Title: Large ribosomal subunit protein uL10 (rplJ), Streptococcus pneumoniae [P66050]

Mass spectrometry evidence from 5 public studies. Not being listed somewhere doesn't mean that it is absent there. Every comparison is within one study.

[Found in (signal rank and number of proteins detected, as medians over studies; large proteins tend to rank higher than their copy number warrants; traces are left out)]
- cultured cells	#35 of 1100 (3 studies, 27 to 43)

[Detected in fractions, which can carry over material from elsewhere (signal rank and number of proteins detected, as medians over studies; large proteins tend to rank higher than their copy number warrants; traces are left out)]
- cultured cells, cell surface	#36 of 150 (1 study)
- cultured cells, extracellular vesicles	#160 of 660 (1 study)